SD10469p (Dmel\CG8468), Drosophila melanogaster

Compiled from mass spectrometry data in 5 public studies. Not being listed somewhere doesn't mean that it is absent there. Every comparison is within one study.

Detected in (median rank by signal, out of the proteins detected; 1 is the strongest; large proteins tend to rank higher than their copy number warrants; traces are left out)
• midgut | rank 680 of 2400 (1 study)
• prepupa | rank 2900 of 6900 (1 study)
• larva | rank 3100 of 5100 (2 studies, 2800 to 3300)

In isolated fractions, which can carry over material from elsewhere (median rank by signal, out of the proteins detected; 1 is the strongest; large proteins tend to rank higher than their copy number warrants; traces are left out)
• Kc167 cells, nucleus | rank 1100 of 3600 (1 study)

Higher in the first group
• fat body of third instar Drosophila melanogaster larvae; POLγ exonuclease-deficient mtDNA mutator vs tamas wild-type control: 2.7-fold (n=4)

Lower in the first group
• dissected guts of adult female Drosophila melanogaster; P. entomophila infection (16 h) vs uninfected: 1.7-fold (n=5)